**Homo sapiens S-acyl fatty acid synthase thioesterase, medium chain (OLAH)**

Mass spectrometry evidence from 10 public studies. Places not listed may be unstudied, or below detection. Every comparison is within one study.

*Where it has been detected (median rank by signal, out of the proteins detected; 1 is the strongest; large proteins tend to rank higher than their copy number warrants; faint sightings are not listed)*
- breast milk; rank 220 of 460 (1 study)
- naive pluripotent stem cells; rank 870 of 4300 (1 study)
- SUM159PT cells; rank 4300 of 7200 (1 study)
- testis; rank 3900 of 5700 (1 study)
- trophectoderm-like cells; rank 5200 of 8600 (1 study)
- HFFF-TERT fibroblasts (Homo sapiens with Human betaherpesvirus 5); rank 5000 of 7800 (1 study)

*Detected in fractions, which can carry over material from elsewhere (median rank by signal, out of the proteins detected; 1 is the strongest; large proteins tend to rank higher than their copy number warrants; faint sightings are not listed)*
- naive pluripotent stem cells, chromatin; rank 880 of 5600 (1 study)

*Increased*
- hydrocortisone (2.75 µM, 48 h) vs vehicle — human H1944 lung adenocarcinoma cells grown after hormone deprivation — quantified only in hydrocortisone (n=3)
- DNMT3L knockout vs wild type — chromatin-enriched fraction of human H9 naive pluripotent stem cells — 1.7× (n=3)
- rosiglitazone vs DMSO (8 days) — in vitro differentiated human SGBS adipocytes — 1.6× (n=3)
- 10 µM TCBPA vs DMSO (8 days) — in vitro differentiated human SGBS adipocytes — 1.6× (n=4)
- 10 µM TCBPS vs DMSO (8 days) — in vitro differentiated human SGBS adipocytes — 1.6× (n=4)

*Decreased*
- 2% DMSO vs N2B27 medium without DMSO — human naive pluripotent stem cells differentiated in 2D culture toward trophectoderm — 1.8×
- etoposide-resistant WERI-ETOR vs parental WERI-RB1 — human WERI-RB1 retinoblastoma cells — quantified only in WERI-RB1 (n=5)